**Danio rerio Nuclear pore glycoprotein p62 (nup62l)**

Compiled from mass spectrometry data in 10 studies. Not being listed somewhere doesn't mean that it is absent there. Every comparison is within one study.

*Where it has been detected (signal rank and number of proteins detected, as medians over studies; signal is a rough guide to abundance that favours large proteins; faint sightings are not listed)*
- endothelial cells [rank 900 of 2000 (1 study)]
- sperm [rank 1800 of 4700 (1 study)]
- larva [rank 1700 of 3700 (2 studies, 730 to 2600)]
- embryo [rank 1700 of 3800 (1 study)]
- larval trunk [rank 2600 of 5700 (1 study)]
- liver [rank 2500 of 5200 (1 study)]
- atrium [rank 2500 of 5300 (1 study)]
- eye [rank 1800 of 2700 (1 study)]
- ventricle [rank 2900 of 5000 (1 study)]
- PAC2 cells [rank 3400 of 6400 (1 study)]

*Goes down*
- bbs1 knockout vs wild type [whole eyes of adult zebrafish]: 3.3-fold (n=4)